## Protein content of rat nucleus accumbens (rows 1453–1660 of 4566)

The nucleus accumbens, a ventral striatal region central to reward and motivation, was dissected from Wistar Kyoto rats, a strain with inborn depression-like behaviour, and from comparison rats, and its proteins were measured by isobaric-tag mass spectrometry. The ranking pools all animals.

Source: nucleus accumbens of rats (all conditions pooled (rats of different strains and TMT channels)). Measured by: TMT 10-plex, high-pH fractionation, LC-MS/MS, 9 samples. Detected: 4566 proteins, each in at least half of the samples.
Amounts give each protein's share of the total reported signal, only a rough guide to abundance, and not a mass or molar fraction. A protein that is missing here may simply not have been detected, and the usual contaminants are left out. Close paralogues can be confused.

- Serine/threonine-protein kinase WNK1 (Wnk1); 99 ppm
- Hydroxymethylglutaryl-CoA synthase, cytoplasmic (Hmgcs1); 99 ppm
- Coatomer subunit beta (Copb1); 99 ppm
- Synaptotagmin-17 (Syt17); 99 ppm
- Drebrin-like protein (Dbnl); 99 ppm
- OCIA domain containing 2 (Ociad2); 99 ppm
- Polypyrimidine tract-binding protein 2 (Ptbp2); 99 ppm
- Tspan7; 99 ppm
- Glutathione synthetase (Gss); 99 ppm
- Rho GTPase-activating protein 21 (Arhgap21); 99 ppm
- NAD kinase 2, mitochondrial (Nadk2); 99 ppm
- small monomeric GTPase (Rab39a); 98 ppm
- Lambda-crystallin homolog (Cryl1); 98 ppm
- Disco-interacting protein 2 homolog C (Dip2c); 98 ppm
- Sorting nexin-27 (Snx27); 98 ppm
- Splicing factor 3A subunit 1 (Sf3a1); 98 ppm
- eIF5-mimic protein 2 (Bzw1); 98 ppm
- Progranulin (Grn); 98 ppm
- Vesicle-trafficking protein SEC22b (Sec22b); 98 ppm
- Phosphoglycerate mutase (Bpgm); 98 ppm
- Glyoxylate reductase/hydroxypyruvate reductase (Grhpr); 98 ppm
- Ermin (Ermn); 97 ppm
- Liprin-alpha-4 (Ppfia4); 97 ppm
- Casein kinase II subunit alpha (Csnk2a2); 97 ppm
- 116 kDa U5 small nuclear ribonucleoprotein component (Eftud2); 97 ppm
- Mitochondrial import inner membrane translocase subunit Tim8 A (Timm8a); 97 ppm
- Sorbin and SH3 domain-containing protein 2 (Sorbs2); 97 ppm
- Hippocalcin-like protein 4 (Hpcal4); 97 ppm
- Centrosomal protein of 170 kDa (Cep170); 96 ppm
- Growth arrest-specific protein 7 (Gas7); 96 ppm
- Polysaccharide biosynthesis domain containing 1 (Pbdc1); 96 ppm
- TRK-fused gene protein (Tfg); 96 ppm
- Acidic leucine-rich nuclear phosphoprotein 32 family member A (Anp32a); 96 ppm
- Protein phosphatase 1 regulatory subunit 12A (Ppp1r12a); 96 ppm
- NBAS subunit of NRZ tethering complex (Nbas); 96 ppm
- AHNAK nucleoprotein (Ahnak); 96 ppm
- Ring finger protein 214 (Rnf214); 96 ppm
- Adenosine kinase (Adk); 96 ppm
- histidine--tRNA ligase (Hars2); 96 ppm
- Mitochondrial carrier homolog 1 (Mtch1); 96 ppm
- Protein Shroom2 (Shroom2); 96 ppm
- Wiskott-Aldrich syndrome protein family member (Wasf3); 96 ppm
- Lectin, mannose-binding 2-like (Lman2l); 95 ppm
- Small ribosomal subunit protein uS2 (Rpsa); 95 ppm
- Branched-chain-amino-acid aminotransferase, cytosolic (Bcat1); 95 ppm
- Lysine--tRNA ligase (Kars1); 95 ppm
- Septin-9 (Septin9); 95 ppm
- Phospholipid phosphatase-related protein type 4 (Plppr4); 94 ppm
- Protein phosphatase methylesterase 1 (Ppme1); 94 ppm
- Protein phosphatase 1H (Ppm1h); 94 ppm
- Ras-related protein Rab-18 (Rab18); 94 ppm
- Serine/threonine-protein kinase 24 (Stk24); 94 ppm
- Fibronectin type III and SPRY domain containing 1-like (Fsd1l); 94 ppm
- Damage-control phosphatase ARMT1 (Armt1); 94 ppm
- Ndufb6; 94 ppm
- 26S proteasome non-ATPase regulatory subunit 5 (Psmd5); 94 ppm
- Thioredoxin reductase 1, cytoplasmic (Txnrd1); 94 ppm
- A-kinase anchoring protein 9 (Akap9); 93 ppm
- Glutaredoxin-related protein 5, mitochondrial (Glrx5); 93 ppm
- Ubiquitin carboxyl-terminal hydrolase (Usp47); 93 ppm
- Elongation factor 1-delta (Eef1d); 93 ppm
- Proteasome subunit alpha type-2 (Psma2); 93 ppm
- Connector enhancer of kinase suppressor of ras 2 (Cnksr2); 93 ppm
- Phospholipid phosphatase-related protein type 3 (Plppr3); 92 ppm
- Synaptotagmin-7 (Syt7); 92 ppm
- ATP synthase F(0) complex subunit e, mitochondrial (Atp5me); 92 ppm
- Ras-related protein Ral-B (Ralb); 92 ppm
- Splicing factor 3B subunit 1 (Sf3b1); 92 ppm
- Large ribosomal subunit protein eL18 (Rpl18); 92 ppm
- Trafficking protein particle complex subunit 3 (Trappc3); 92 ppm
- Fam49a; 92 ppm
- Eukaryotic translation initiation factor 4 gamma, 3 (Eif4g3); 92 ppm
- Large ribosomal subunit protein eL30 (Rpl30); 92 ppm
- Vacuolar protein sorting-associated protein 51 homolog (Vps51); 92 ppm
- Methyl-CpG-binding protein 2 (Mecp2); 92 ppm
- Serine/threonine-protein kinase OSR1 (Oxsr1); 92 ppm
- Histone deacetylase complex subunit SAP18 (Sap18); 92 ppm
- Trimeric intracellular cation channel type A (Tmem38a); 92 ppm
- Lethal(2) giant larvae protein homolog 1 (Llgl1); 92 ppm
- Family with sequence similarity 114, member A2 (Fam114a2); 92 ppm
- Endophilin-A3 (Sh3gl3); 92 ppm
- Cathepsin B (Ctsb); 91 ppm
- Guanylate cyclase soluble subunit alpha-1 (Gucy1a1); 91 ppm
- Cytoplasmic dynein 1 intermediate chain 2 (Dync1i2); 91 ppm
- Biphenyl hydrolase-like (Serine hydrolase) (Bphl); 91 ppm
- Snrnp70; 91 ppm
- Ubiquitin-conjugating enzyme E2K (Ube2k); 91 ppm
- Mitochondrial outer membrane protein SLC25A46 (Slc25a46); 91 ppm
- Cysteine and histidine-rich domain-containing protein 1 (Chordc1); 91 ppm
- Abl-interactor 2 (Abi2); 91 ppm
- Synaptic vesicle membrane protein VAT-1 homolog (Vat1); 91 ppm
- MAP7 domain containing 1 (Map7d1); 91 ppm
- Interferon-induced GTP-binding protein Mx2 (Mx2/Mx3); 91 ppm
- Egl nine homolog 1 (Egln1); 91 ppm
- Large ribosomal subunit protein uL6 (Rpl9); 91 ppm
- Spliceosome associated factor 3, U4/U6 recycling protein (Sart3); 91 ppm
- Copper transport protein ATOX1 (Atox1); 91 ppm
- T-kininogen 2 (Kng1l1); 91 ppm
- Plexin-C1 (Plxnc1); 90 ppm
- Serine/threonine-protein kinase A-Raf (Araf); 90 ppm
- Ig kappa chain C region, B allele (P01835); 90 ppm
- Asc-type amino acid transporter 1 (Slc7a10); 90 ppm
- Phosphoglucomutase 2 (Pgm2); 90 ppm
- Stalled ribosome sensor GCN1 (Gcn1); 90 ppm
- Nischarin (Nisch); 90 ppm
- PH and SEC7 domain-containing protein 1 (Psd); 90 ppm
- Ras-related protein Rab-35 (Rab35); 90 ppm
- Cpm; 90 ppm
- Inverted formin-2 (Inf2); 90 ppm
- Nucleobindin-1 (Nucb1); 90 ppm
- Exportin 7 (Xpo7); 89 ppm
- Eukaryotic translation initiation factor 4B (Eif4b); 89 ppm
- Tricarboxylate transport protein, mitochondrial (Slc25a1); 89 ppm
- Small ribosomal subunit protein uS11 (Rps14); 89 ppm
- Neurogranin (Nrgn); 89 ppm
- Large ribosomal subunit protein uL30 (Rpl7); 89 ppm
- Large ribosomal subunit protein uL14 (Rpl23); 89 ppm
- Phpt1; 89 ppm
- Ubiquitin-conjugating enzyme E2 D3 (Ube2d3/Ube2d2); 89 ppm
- Aminoacyl tRNA synthetase complex-interacting multifunctional protein 1 (Aimp1); 89 ppm
- Copine-5 (Cpne5); 89 ppm
- 4'-phosphopantetheine phosphatase (Pank4); 89 ppm
- Bleomycin hydrolase (Blmh); 89 ppm
- Magnesium-dependent phosphatase 1 (Mdp1); 89 ppm
- Pre-mRNA-processing factor 6 (Prpf6); 88 ppm
- NADH dehydrogenase [ubiquinone] 1 alpha subcomplex subunit 6 (Ndufa6); 88 ppm
- SH3 domain-binding glutamic acid-rich-like protein 3 (Sh3bgrl3); 88 ppm
- EH domain-containing protein 1 (Ehd1); 88 ppm
- Proteasome subunit beta type-1 (Psmb1); 88 ppm
- Heterogeneous nuclear ribonucleoprotein F (Hnrnpf); 88 ppm
- BAG family molecular chaperone regulator 5 (Bag5); 88 ppm
- Protein kinase C-binding protein NELL2 (Nell2); 88 ppm
- PRA1 family protein 3 (Arl6ip5); 88 ppm
- Propionyl-CoA carboxylase beta chain, mitochondrial (Pccb); 88 ppm
- 60S ribosomal protein L21 (LOC100361811); 88 ppm
- Exopolyphosphatase PRUNE1 (Prune1); 88 ppm
- Disks large-associated protein 4 (Dlgap4); 87 ppm
- Phosphatidate cytidylyltransferase, mitochondrial (Tamm41); 87 ppm
- Cytoplasmic dynein 1 light intermediate chain 2 (Dync1li2); 87 ppm
- Shisa family member 7 (Shisa7); 87 ppm
- Ubiquitin-like protein NEDD8 (Nedd8); 87 ppm
- Clavesin-1 (Clvs1); 87 ppm
- PRA1 family protein (Praf2); 87 ppm
- Cysteine--tRNA ligase, cytoplasmic (Cars1); 87 ppm
- 5'-AMP-activated protein kinase catalytic subunit alpha-1 (Prkaa1); 87 ppm
- Serine/arginine-rich splicing factor 7 (Srsf7); 87 ppm
- Splicing factor 3B subunit 3 (Sf3b3); 87 ppm
- Palmitoyl thioesterase CPT1C (Cpt1c); 87 ppm
- Heterogeneous nuclear ribonucleoprotein A/B (Hnrnpab); 87 ppm
- Ache; 87 ppm
- Tetraspanin-2 (Tspan2); 86 ppm
- Vacuolar protein sorting 13 homolog C (Vps13c); 86 ppm
- NAD-dependent protein deacylase sirtuin-5, mitochondrial (Sirt5); 86 ppm
- Ribose-phosphate pyrophosphokinase 1 (Prps1); 86 ppm
- Translin-associated protein X (Tsnax); 86 ppm
- Charged multivesicular body protein 3 (Chmp3); 86 ppm
- Tyrosine-protein phosphatase non-receptor type 9 (Ptpn9); 86 ppm
- Protein lin-7 homolog A (Lin7a); 86 ppm
- Signal recognition particle subunit SRP68 (Srp68); 86 ppm
- RNA helicase (Ddx19a); 86 ppm
- non-specific serine/threonine protein kinase (Tnik); 86 ppm
- Thioredoxin-related transmembrane protein 4 (Tmx4); 86 ppm
- C1qtnf4; 86 ppm
- COP9 signalosome complex subunit 5 (Cops5); 86 ppm
- ER membrane protein complex subunit 1 (Emc1); 86 ppm
- Elongator complex protein 1 (Elp1); 85 ppm
- Protein FAM136A (Fam136a); 85 ppm
- Methylcrotonoyl-CoA carboxylase beta chain, mitochondrial (Mccc2); 85 ppm
- Tropomyosin beta chain (Tpm2); 85 ppm
- Actin nucleation-promoting factor WASL (Wasl); 85 ppm
- Voltage-dependent L-type calcium channel subunit beta-1 (Cacnb1); 85 ppm
- Medium-chain specific acyl-CoA dehydrogenase, mitochondrial (Acadm); 85 ppm
- Ceruloplasmin (Cp); 85 ppm
- Alpha-2-macroglobulin receptor-associated protein (Lrpap1); 85 ppm
- Sorting nexin-30 (Snx30); 84 ppm
- Disks large-associated protein 2 (Dlgap2); 84 ppm
- Adipocyte plasma membrane-associated protein (Apmap); 84 ppm
- Dehydrogenase/reductase 7 (Dhrs7); 84 ppm
- Small ribosomal subunit protein eS12 (Rps12); 84 ppm
- Prostaglandin-H2 D-isomerase (Ptgds); 84 ppm
- C2 calcium-dependent domain containing 5 (C2cd5); 84 ppm
- Transportin 3 (Tnpo3); 84 ppm
- SH3 and multiple ankyrin repeat domains protein 2 (Shank2); 84 ppm
- Sperm antigen with calponin homology and coiled-coil domains 1 (Specc1); 83 ppm
- Hectd4; 83 ppm
- ELAV-like protein (Elavl3); 83 ppm
- eIF5-mimic protein 1 (Bzw2); 83 ppm
- Blvrb; 83 ppm
- Charged multivesicular body protein 4B (Chmp4b); 83 ppm
- Peptidyl-prolyl cis-trans isomerase (Fkbp2); 83 ppm
- Nucleoprotein TPR (Tpr); 83 ppm
- CCA tRNA nucleotidyltransferase 1, mitochondrial (Trnt1); 82 ppm
- Bcl2-like 13 (Bcl2l13); 82 ppm
- Calcium-independent phospholipase A2-gamma (Pnpla8); 82 ppm
- D-tyrosyl-tRNA(Tyr) deacylase (Dtd1); 82 ppm
- Nuclear mitotic apparatus protein 1 (Numa1); 82 ppm
- Myosin phosphatase Rho interacting protein (Mprip); 82 ppm
- Sphingomyelin phosphodiesterase 3 (Smpd3); 82 ppm
- Neural cell adhesion molecule L1-like protein (Chl1); 82 ppm
- Striatin 4 (Strn4); 82 ppm
- Angiotensinogen (Agt); 82 ppm
- Eif4g2; 82 ppm
- Membrane-associated progesterone receptor component 2 (Pgrmc2); 82 ppm
- E3 ubiquitin-protein ligase HECTD3 (Hectd3); 82 ppm
- Required for meiotic nuclear division 1 homolog (Rmnd1); 82 ppm
- BAI1-associated protein 3 (Baiap3); 81 ppm
- 3',5'-cyclic-AMP phosphodiesterase 4D (Pde4d); 81 ppm
- H/ACA ribonucleoprotein complex subunit DKC1 (Dkc1); 81 ppm